# Kinesin-like protein (KIF2A) in Chlorocebus sabaeus

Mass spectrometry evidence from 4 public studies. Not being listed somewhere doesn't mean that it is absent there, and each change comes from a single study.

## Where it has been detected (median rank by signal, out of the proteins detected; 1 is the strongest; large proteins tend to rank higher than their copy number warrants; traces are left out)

- Vero E6 cells  #1100 of 5100 (2 studies, 840 to 1400)
- COS-7 cells  #1800 of 7900 (1 study)
- Vero E6 cells (Chlorocebus sabaeus with Severe acute respiratory syndrome coronavirus 2)  #1400 of 4400 (3 studies, 830 to 2400)